## Tc00.1047053511303.150, Phosphoribulokinase/uridine kinase domain-containing protein, Trypanosoma cruzi

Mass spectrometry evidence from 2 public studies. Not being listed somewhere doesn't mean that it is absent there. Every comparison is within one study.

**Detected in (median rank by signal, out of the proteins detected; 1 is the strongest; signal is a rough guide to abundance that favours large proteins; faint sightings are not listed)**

* epimastigotes: #550 of 7500 (1 study)
* trypomastigotes: #790 of 3400 (1 study)
* amastigotes: #1200 of 4700 (1 study)
* cultured cells: #1100 of 1900 (1 study)

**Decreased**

* amastigote vs epimastigote stage, in Trypanosoma cruzi CL Brener parasites: 3x (n=8)